== TNNI3 troponin I type 3 (cardiac) in Sus scrofa [ENSSSCP00000019712] ==

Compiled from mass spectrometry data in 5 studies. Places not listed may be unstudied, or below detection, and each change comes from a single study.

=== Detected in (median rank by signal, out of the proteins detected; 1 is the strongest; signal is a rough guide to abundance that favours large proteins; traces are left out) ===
• right ventricle	rank 34 of 5000 (1 study)
• heart left ventricle	rank 18 of 1300 (1 study)
• right atrium	rank 43 of 5200 (1 study)
• left ventricle	rank 47 of 5000 (1 study)
• heart	rank 39 of 2400 (1 study)
• left atrium	rank 70 of 5200 (1 study)
• heart	rank 38 of 1400 (1 study)

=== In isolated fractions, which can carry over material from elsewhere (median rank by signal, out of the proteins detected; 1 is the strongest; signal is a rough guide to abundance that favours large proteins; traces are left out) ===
• heart, extracellular matrix	rank 36 of 530 (1 study)